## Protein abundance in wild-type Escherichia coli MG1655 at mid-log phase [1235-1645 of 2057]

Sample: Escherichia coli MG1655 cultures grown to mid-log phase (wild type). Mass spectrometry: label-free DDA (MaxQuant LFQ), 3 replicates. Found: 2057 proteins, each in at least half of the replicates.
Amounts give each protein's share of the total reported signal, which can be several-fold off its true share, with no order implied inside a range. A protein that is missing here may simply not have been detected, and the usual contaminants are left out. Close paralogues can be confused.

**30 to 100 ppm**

| gene name | protein |
| --- | --- |
| argE | Acetylornithine deacetylase |
| barA | Signal transduction histidine-protein kinase BarA |
| bioH | Pimeloyl-[acyl-carrier protein] methyl ester esterase |
| dusB | tRNA-dihydrouridine synthase B |
| entB | Enterobactin synthase component B |
| epd | D-erythrose-4-phosphate dehydrogenase |
| fabR | HTH-type transcriptional repressor FabR |
| fadE | Acyl-coenzyme A dehydrogenase |
| ftsN | Cell division protein FtsN |
| ftsX | Cell division protein FtsX |
| glgA | Glycogen synthase |
| hisF | Imidazole glycerol phosphate synthase subunit HisF |
| hmp | Flavohemoprotein |
| hxpA | Hexitol phosphatase A |
| lnt | Apolipoprotein N-acyltransferase |
| lolC | Lipoprotein-releasing system transmembrane protein LolC |
| lpxB | Lipid-A-disaccharide synthase |
| menC | o-succinylbenzoate synthase |
| moaE | Molybdopterin synthase catalytic subunit |
| mug | G/U mismatch-specific DNA glycosylase |
| mutL | DNA mismatch repair protein MutL |
| nuoA | NADH-quinone oxidoreductase subunit A |
| nuoL | NADH-quinone oxidoreductase subunit L |
| paeA | Polyamine export protein |
| phnN | Ribose 1,5-bisphosphate phosphokinase PhnN |
| purD | Phosphoribosylamine--glycine ligase |
| rpoN | RNA polymerase sigma-54 factor |
| rsxB | Ion-translocating oxidoreductase complex subunit B |
| rsxG | Ion-translocating oxidoreductase complex subunit G |
| sbcC | Nuclease SbcCD subunit C |
| selO | Protein nucleotidyltransferase SelO |
| tatB | Sec-independent protein translocase protein TatB |
| treR | HTH-type transcriptional regulator TreR |
| ubiH | 2-octaprenyl-6-methoxyphenol hydroxylase |
| yabP | Protein YabP |
| yceB | Uncharacterized lipoprotein YceB |
| ycgM | Oxaloacetate tautomerase YcgM |
| ydhQ | Protein YdhQ |
| yehS | Uncharacterized protein YehS |
| yhfZ | Uncharacterized protein YhfZ |
| yicH | AsmA family protein YicH |
| yjbR | Uncharacterized protein YjbR |
| yjhU | Uncharacterized transcriptional regulator YjhU |
| yoaE | UPF0053 inner membrane protein YoaE |

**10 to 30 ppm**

| gene | description |
| --- | --- |
| acpS | Holo-[acyl-carrier-protein] synthase |
| ahr | Aldehyde reductase Ahr |
| alaC | Glutamate-pyruvate aminotransferase AlaC |
| allR | HTH-type transcriptional repressor AllR |
| alx | Putative membrane-bound redox modulator Alx |
| amiA | N-acetylmuramoyl-L-alanine amidase AmiA |
| amiB | N-acetylmuramoyl-L-alanine amidase AmiB |
| ampC | Beta-lactamase |
| ampH | D-alanyl-D-alanine-carboxypeptidase/endopeptidase AmpH |
| apaH | Bis(5'-nucleosyl)-tetraphosphatase [symmetrical] |
| apbE | FAD:protein FMN transferase |
| argH | Argininosuccinate lyase |
| aroD | 3-dehydroquinate dehydratase |
| aroF | Phospho-2-dehydro-3-deoxyheptonate aldolase, Tyr-sensitive |
| aroL | Shikimate kinase 2 |
| artQ | Arginine ABC transporter permease protein ArtQ |
| asmA | Protein AsmA |
| asnC | Regulatory protein AsnC |
| bdcR | HTH-type transcriptional repressor BdcR |
| bepA | Beta-barrel assembly-enhancing protease |
| birA | Bifunctional ligase/repressor BirA |
| blc | Outer membrane lipoprotein Blc |
| brnQ | Branched-chain amino acid permease BrnQ |
| btsT | Pyruvate/proton symporter BtsT |
| btuR | Corrinoid adenosyltransferase |
| cca | Multifunctional CCA protein |
| chbB | PTS system N,N'-diacetylchitobiose-specific EIIB component |
| clpS | ATP-dependent Clp protease adapter protein ClpS |
| clsA | Cardiolipin synthase A |
| cmoM | tRNA 5-carboxymethoxyuridine methyltransferase |
| cobT | Nicotinate-nucleotide--dimethylbenzimidazole phosphoribosyltransferase |
| cohE | Prophage repressor CohE |
| copA | Copper-exporting P-type ATPase |
| csqR | HTH-type transcriptional repressor CsqR |
| csrA | Carbon storage regulator |
| cueO | Multicopper oxidase CueO |
| curA | NADPH-dependent curcumin reductase |
| cutC | PF03932 family protein CutC |
| cyaA | Adenylate cyclase |
| cysM | Cysteine synthase B |
| dacB | D-alanyl-D-alanine carboxypeptidase DacB |
| dadX | Alanine racemase, catabolic |
| dapF | Diaminopimelate epimerase |
| dauA | C4-dicarboxylic acid transporter DauA |
| dbpA | ATP-dependent RNA helicase DbpA |
| dcm | DNA-cytosine methyltransferase |
| dcyD | D-cysteine desulfhydrase |
| dedD | Cell division protein DedD |
| degS | Serine endoprotease DegS |
| dgoR | Galactonate operon transcriptional repressor |
| diaA | DnaA initiator-associating protein DiaA |
| dicA | HTH-type transcriptional regulator DicA |
| dkgB | Methylglyoxal reductase DkgB |
| dnaC | Replicative helicase loader DnaC |
| dsbB | Disulfide bond formation protein B |
| dsbD | Thiol:disulfide interchange protein DsbD |
| dsbG | Thiol:disulfide interchange protein DsbG |
| dsdA | D-serine dehydratase |
| dtd | D-aminoacyl-tRNA deacylase |
| dusC | tRNA-dihydrouridine(16) synthase |
| entC | Isochorismate synthase EntC |
| entE | Enterobactin synthase component E |
| envC | Murein hydrolase activator EnvC |
| epmB | L-lysine 2,3-aminomutase |
| evgA | DNA-binding transcriptional activator EvgA |
| fabY | Probable acyltransferase FabY |
| fadA | 3-ketoacyl-CoA thiolase FadA |
| fdhD | Sulfur carrier protein FdhD |
| fdnH | Formate dehydrogenase, nitrate-inducible, iron-sulfur subunit |
| fecC | Fe(3+) dicitrate transport system permease protein FecC |
| feoA | Fe(2+) transport protein A |
| fepA | Ferrienterobactin receptor |
| fepB | Ferric enterobactin-binding periplasmic protein FepB |
| fieF | Cation-efflux pump FieF |
| focA | Formate channel FocA |
| folK | 2-amino-4-hydroxy-6-hydroxymethyldihydropteridine pyrophosphokinase |
| fpr | Flavodoxin/ferredoxin--NADP reductase |
| ftsL | Cell division protein FtsL |
| ftsQ | Cell division protein FtsQ |
| galT | Galactose-1-phosphate uridylyltransferase |
| garR | 2-hydroxy-3-oxopropionate reductase |
| gcvA | Glycine cleavage system transcriptional activator |
| ghxP | Guanine/hypoxanthine permease GhxP |
| glaH | Glutarate 2-hydroxylase |
| glcG | Protein GlcG |
| glgC | Glucose-1-phosphate adenylyltransferase |
| glgP | Glycogen phosphorylase |
| glnD | Bifunctional uridylyltransferase/uridylyl-removing enzyme |
| glnE | Bifunctional glutamine synthetase adenylyltransferase/adenylyl-removing enzyme |
| glnG | DNA-binding transcriptional regulator NtrC |
| glnP | Glutamine transport system permease protein GlnP |
| glsA1 | Glutaminase 1 |
| glsA2 | Glutaminase 2 |
| gltD | Glutamate synthase [NADPH] small chain |
| gppA | Guanosine-5'-triphosphate,3'-diphosphate pyrophosphatase |
| gpr | L-glyceraldehyde 3-phosphate reductase |
| hcxB | Hydroxycarboxylate dehydrogenase B |
| hda | DnaA regulatory inactivator Hda |
| helD | DNA helicase IV |
| hisA | 1-(5-phosphoribosyl)-5-[(5-phosphoribosylamino)methylideneamino] imidazole-4-carboxamide isomerase |
| hisD | Histidinol dehydrogenase |
| hisH | Imidazole glycerol phosphate synthase subunit HisH |
| holB | DNA polymerase III subunit delta' |
| holD | DNA polymerase III subunit psi |
| holE | DNA polymerase III subunit theta |
| hrpB | ATP-dependent RNA helicase HrpB |
| htrL | Protein HtrL |
| ibpB | Small heat shock protein IbpB |
| iclR | Transcriptional repressor IclR |
| ilvD | Dihydroxy-acid dehydratase |
| ilvN | Acetolactate synthase isozyme 1 small subunit |
| insH11/insH10/insH9/… | Transposase InsH for insertion sequence element IS5T |
| intS | Prophage integrase IntS |
| iraP | Anti-adapter protein IraP |
| ispE | 4-diphosphocytidyl-2-C-methyl-D-erythritol kinase |
| kgtP | Alpha-ketoglutarate permease |
| kup | Low affinity potassium transport system protein Kup |
| lacI | Lactose operon repressor |
| lapA | Lipopolysaccharide assembly protein A |
| lasT | Uncharacterized tRNA/rRNA methyltransferase LasT |
| ldcA | Murein tetrapeptide carboxypeptidase |
| letB | Lipophilic envelope-spanning tunnel protein B |
| lipB | Octanoyltransferase |
| lpoB | Penicillin-binding protein activator LpoB |
| lptM | LPS-assembly lipoprotein LptM |
| lpxK | Tetraacyldisaccharide 4'-kinase |
| lysC | Lysine-sensitive aspartokinase 3 |
| lysP | Lysine-specific permease LysP |
| maa | Maltose O-acetyltransferase |
| mak | Fructokinase |
| matP | Macrodomain Ter protein |
| mazG | Nucleoside triphosphate pyrophosphohydrolase |
| mdtK | Multidrug resistance protein MdtK |
| menA | 1,4-dihydroxy-2-naphthoate octaprenyltransferase |
| menD | 2-succinyl-5-enolpyruvyl-6-hydroxy-3-cyclohexene-1-carboxylate synthase |
| menF | Isochorismate synthase MenF |
| mepA | Penicillin-insensitive murein endopeptidase |
| metC | Cystathionine beta-lyase MetC |
| minC | Septum site-determining protein MinC |
| mlaB | Intermembrane phospholipid transport system binding protein MlaB |
| mlaE | Intermembrane phospholipid transport system permease protein MlaE |
| mltG | Endolytic murein transglycosylase |
| mnmC | tRNA 5-methylaminomethyl-2-thiouridine biosynthesis bifunctional protein MnmC |
| mntR | Transcriptional regulator MntR |
| moaD | Molybdopterin synthase sulfur carrier subunit |
| mqo | Malate:quinone oxidoreductase |
| mqsA | Antitoxin MqsA |
| mraY | Phospho-N-acetylmuramoyl-pentapeptide-transferase |
| mscM | Miniconductance mechanosensitive channel MscM |
| msrA | Peptide methionine sulfoxide reductase MsrA |
| msyB | Acidic protein MsyB |
| murJ | Lipid II flippase MurJ |
| murQ | N-acetylmuramic acid 6-phosphate etherase |
| mutM | Formamidopyrimidine-DNA glycosylase |
| mutT | 8-oxo-dGTP diphosphatase |
| mutY | Adenine DNA glycosylase |
| nanE | Putative N-acetylmannosamine-6-phosphate 2-epimerase |
| narX | Nitrate/nitrite sensor protein NarX |
| nhaA | Na(+)/H(+) antiporter NhaA |
| nhaR | Transcriptional activator protein NhaR |
| nikR | Nickel-responsive regulator |
| nlpE | Lipoprotein NlpE |
| nlpI | Lipoprotein NlpI |
| nnr | Bifunctional NAD(P)H-hydrate repair enzyme Nnr |
| nrdH | Glutaredoxin-like protein NrdH |
| nth | Endonuclease III |
| nudC | NAD-capped RNA hydrolase NudC |
| nudK | GDP-mannose pyrophosphatase |
| nuoH | NADH-quinone oxidoreductase subunit H |
| oppC | Oligopeptide transport system permease protein OppC |
| otsA | Trehalose-6-phosphate synthase |
| pabB | Aminodeoxychorismate synthase component 1 |
| panE | 2-dehydropantoate 2-reductase |
| panF | Sodium/pantothenate symporter |
| pdeA | Probable cyclic di-GMP phosphodiesterase PdeA |
| pdeK | Probable cyclic di-GMP phosphodiesterase PdeK |
| pdxA | 4-hydroxythreonine-4-phosphate dehydrogenase |
| pdxK | Pyridoxine/pyridoxal/pyridoxamine kinase |
| pheA | Bifunctional chorismate mutase/prephenate dehydratase |
| phoB | Phosphate regulon transcriptional regulatory protein PhoB |
| plsX | Phosphate acyltransferase |
| pncA | Nicotinamidase |
| pncC | Nicotinamide-nucleotide amidohydrolase PncC |
| potB | Spermidine/putrescine transport system permease protein PotB |
| potF | Putrescine-binding periplasmic protein PotF |
| ppnP | Pyrimidine/purine nucleoside phosphorylase |
| ppsR | Phosphoenolpyruvate synthase regulatory protein |
| pspB | Phage shock protein B |
| pspE | Thiosulfate sulfurtransferase PspE |
| purK | N5-carboxyaminoimidazole ribonucleotide synthase |
| purN | Phosphoribosylglycinamide formyltransferase |
| purT | Formate-dependent phosphoribosylglycinamide formyltransferase |
| putP | Sodium/proline symporter |
| pxpC | 5-oxoprolinase subunit C |
| qmcA | Protein QmcA |
| rbn | Ribonuclease BN |
| recB | RecBCD enzyme subunit RecB |
| recC | RecBCD enzyme subunit RecC |
| rfbX | Putative O-antigen transporter |
| rihA | Pyrimidine-specific ribonucleoside hydrolase RihA |
| rihC | Non-specific ribonucleoside hydrolase RihC |
| rimI | [Ribosomal protein bS18]-alanine N-acetyltransferase |
| rimK | Ribosomal protein bS6--L-glutamate ligase |
| rlmC | 23S rRNA (uracil(747)-C(5))-methyltransferase RlmC |
| rlmD | 23S rRNA (uracil(1939)-C(5))-methyltransferase RlmD |
| rluA | Dual-specificity RNA pseudouridine synthase RluA |
| rluE | Ribosomal large subunit pseudouridine synthase E |
| rnk | Regulator of nucleoside diphosphate kinase |
| rof | Protein rof |
| rpoE | ECF RNA polymerase sigma-E factor |
| rpoS | RNA polymerase sigma factor RpoS |
| rseA | Anti-sigma-E factor RseA |
| rsmD | Ribosomal RNA small subunit methyltransferase D |
| rsmJ | Ribosomal RNA small subunit methyltransferase J |
| rspR | HTH-type transcriptional repressor RspR |
| rstA | Transcriptional regulatory protein RstA |
| ruvA | Holliday junction branch migration complex subunit RuvA |
| sapD | Putrescine export system ATP-binding protein SapD |
| sapF | Putrescine export system ATP-binding protein SapF |
| sbcD | Nuclease SbcCD subunit D |
| sbp | Sulfate-binding protein |
| sdhE | FAD assembly factor SdhE |
| secE | Protein translocase subunit SecE |
| selU | tRNA 2-selenouridine synthase |
| sixA | Phosphohistidine phosphatase SixA |
| slmA | Nucleoid occlusion factor SlmA |
| slyX | Protein SlyX |
| smrB | Ribosome rescue factor SmrB |
| spy | Periplasmic chaperone Spy |
| surE | 5'/3'-nucleotidase SurE |
| syd | Protein Syd |
| tadA | tRNA-specific adenosine deaminase |
| tamA | Translocation and assembly module subunit TamA |
| tatE | Sec-independent protein translocase protein TatE |
| thiD | Hydroxymethylpyrimidine/phosphomethylpyrimidine kinase |
| thiL | Thiamine-monophosphate kinase |
| tolR | Tol-Pal system protein TolR |
| tonB | Protein TonB |
| topB | DNA topoisomerase 3 |
| trpR | Trp operon repressor |
| truC | tRNA pseudouridine synthase C |
| tusE | Sulfurtransferase TusE |
| ubiB | Probable protein kinase UbiB |
| ubiC | Chorismate pyruvate-lyase |
| ubiT | Ubiquinone biosynthesis accessory factor UbiT |
| ulaR | HTH-type transcriptional regulator UlaR |
| ung | Uracil-DNA glycosylase |
| uvrC | UvrABC system protein C |
| uxaC | Uronate isomerase |
| uxuR | Uxu operon transcriptional regulator |
| waaB | Lipopolysaccharide 1,6-galactosyltransferase |
| waaC | Lipopolysaccharide heptosyltransferase 1 |
| waaJ | Lipopolysaccharide 1,2-glucosyltransferase |
| waaL | O-antigen ligase |
| waaO | Lipopolysaccharide glucosyltransferase WaaO |
| waaP | Lipopolysaccharide core heptose(I) kinase WaaP |
| wbbJ | Putative lipopolysaccharide biosynthesis O-acetyl transferase WbbJ |
| wbbL | Rhamnosyltransferase WbbL |
| wecF | TDP-N-acetylfucosamine:lipid II N-acetylfucosaminyltransferase |
| yaeR | Uncharacterized protein YaeR |
| yagU | Inner membrane protein YagU |
| yahO | Uncharacterized protein YahO |
| yaiI | UPF0178 protein YaiI |
| yaiL | Uncharacterized protein YaiL |
| yaiW | Uncharacterized protein YaiW |
| yajL | Protein/nucleic acid deglycase 3 |
| ybaQ | Uncharacterized HTH-type transcriptional regulator YbaQ |
| ybbO | Uncharacterized oxidoreductase YbbO |
| ybeY | Endoribonuclease YbeY |
| ybfE | Uncharacterized protein YbfE |
| ybgS | Uncharacterized protein YbgS |
| ybhB | UPF0098 protein YbhB |
| ybhG | UPF0194 membrane protein YbhG |
| ybiU | Uncharacterized protein YbiU |
| ybjI | 5-amino-6-(5-phospho-D-ribitylamino)uracil phosphatase YbjI |
| ybjL | Putative transport protein YbjL |
| ybjQ | UPF0145 protein YbjQ |
| ybjS | Uncharacterized protein YbjS |
| yccJ | Uncharacterized protein YccJ |
| yccS | Inner membrane protein YccS |
| yceI | Protein YceI |
| ycgN | UPF0260 protein YcgN |
| yciK | Uncharacterized oxidoreductase YciK |
| ycjF | UPF0283 membrane protein YcjF |
| ycjX | Ras-like GTPase YcjX |
| ydcF | Protein YdcF |
| ydcY | Uncharacterized protein YdcY |
| ydhJ | Uncharacterized protein YdhJ |
| ydiJ | D-2-hydroxyglutarate dehydrogenase |
| ydiY | Uncharacterized protein YdiY |
| ydjF | Uncharacterized HTH-type transcriptional regulator YdjF |
| yebE | Inner membrane protein YebE |
| yebF | Protein YebF |
| yecA | Uncharacterized protein YecA |
| yecD | Isochorismatase family protein YecD |
| yedF | Putative sulfur carrier protein YedF |
| yedP | Mannosyl-3-phosphoglycerate phosphatase |
| yegH | UPF0053 protein YegH |
| yehZ | Glycine betaine-binding protein YehZ |
| yeiE | Uncharacterized HTH-type transcriptional regulator YeiE |
| yejG | Uncharacterized protein YejG |
| yejM | Inner membrane protein YejM |
| yfbR | 5'-deoxynucleotidase YfbR |
| yfcH | Epimerase family protein YfcH |
| yfeY | Uncharacterized protein YfeY |
| yfhH | Uncharacterized HTH-type transcriptional regulator YfhH |
| yfhL | Ferredoxin YfhL |
| yfhM | Alpha-2-macroglobulin |
| yfiC | tRNA1(Val) (adenine(37)-N6)-methyltransferase |
| yfiH | Purine nucleoside phosphorylase YfiH |
| yfjD | UPF0053 inner membrane protein YfjD |
| ygdI | Uncharacterized lipoprotein YgdI |
| yggT | Uncharacterized protein YggT |
| yggU | UPF0235 protein YggU |
| yghA | Uncharacterized oxidoreductase YghA |
| yghG | Lipoprotein YghG |
| ygjR | Uncharacterized oxidoreductase YgjR |
| yhaJ | Probable HTH-type transcriptional regulator YhaJ |
| yhbW | Luciferase-like monooxygenase |
| yhdP | Intermembrane phospholipid transporter YhdP |
| yheT | Putative esterase YheT |
| yhhA | Uncharacterized protein YhhA |
| yhiI | Uncharacterized protein YhiI |
| yiaJ | DNA-binding transcriptional repressor YiaJ |
| yibF | Uncharacterized GST-like protein YibF |
| yibQ | Uncharacterized protein YibQ |
| yidB | Uncharacterized protein YidB |
| yigA | Uncharacterized protein YigA |
| yigI | Medium/long-chain acyl-CoA thioesterase YigI |
| yihX | Alpha-D-glucose 1-phosphate phosphatase YihX |
| yiiM | Protein YiiM |
| yjbQ | UPF0047 protein YjbQ |
| yjfK | Uncharacterized protein YjfK |
| yjgM | Uncharacterized N-acetyltransferase YjgM |
| yjgR | Uncharacterized protein YjgR |
| yjiA | Zinc chaperone YjiA |
| yjjG | Pyrimidine 5'-nucleotidase YjjG |
| yjjX | Inosine/xanthosine triphosphatase |
| ymgD | Uncharacterized protein YmgD |
| ymgG | UPF0757 protein YmgG |
| ynfB | UPF0482 protein YnfB |
| yoaH | UPF0181 protein YoaH |
| yobH | Uncharacterized protein YobH |
| ypdB | Transcriptional regulatory protein YpdB |
| ypeA | Acetyltransferase YpeA |
| ypfJ | Uncharacterized protein YpfJ |
| yqaB | Fructose-1-phosphate phosphatase YqaB |
| yqcA | Flavodoxin YqcA |
| yqcC | Uncharacterized protein YqcC |
| yqeG | Inner membrane transport protein YqeG |
| yqgF | Putative pre-16S rRNA nuclease |
| yqjI | Transcriptional regulator YqjI |
| yrbL | Uncharacterized protein YrbL |
| yrfF | Putative membrane protein IgaA homolog |
| ysgA | Putative carboxymethylenebutenolidase |
| ytfJ | Uncharacterized protein YtfJ |
| ytfQ | Galactofuranose-binding protein YtfQ |
| zapE | Cell division protein ZapE |
| zur | Zinc uptake regulation protein |

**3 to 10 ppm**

| gene name | protein name |
| --- | --- |
| bhsA | Multiple stress resistance protein BhsA |
| dtpA | Dipeptide and tripeptide permease A |
| eutB | Ethanolamine ammonia-lyase large subunit |
| gntK | Thermoresistant gluconokinase |
| mngR | Mannosyl-D-glycerate transport/metabolism system repressor MngR |
| yafK | Putative L,D-transpeptidase YafK |
| yhhW | Quercetin 2,3-dioxygenase |
| yidR | Uncharacterized protein YidR |